**Pde1a (Phosphodiesterase), Rattus norvegicus**

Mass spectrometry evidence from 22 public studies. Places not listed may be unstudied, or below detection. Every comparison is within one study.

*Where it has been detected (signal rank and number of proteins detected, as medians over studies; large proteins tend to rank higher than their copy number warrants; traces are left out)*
medial amygdala [rank 1100 of 4500 (1 study)]
frontal cortex [rank 1400 of 5800 (2 studies, 940 to 1900)]
medial prefrontal cortex [rank 1400 of 4500 (1 study)]
hippocampus [rank 1400 of 4400 (9 studies, middle half 1100 to 1700)]
neocortex [rank 1300 of 3300 (1 study)]
brain [rank 1400 of 3600 (4 studies, 980 to 2200)]
nucleus accumbens [rank 2100 of 5900 (2 studies, 1800 to 2300)]
spinal cord [rank 2800 of 6900 (2 studies, 1400 to 4200)]
cerebral cortex [rank 2700 of 3900 (1 study)]
cortical neurons [rank 3100 of 4700 (1 study)]
neurointermediate lobe of pituitary [rank 5000 of 7800 (1 study)]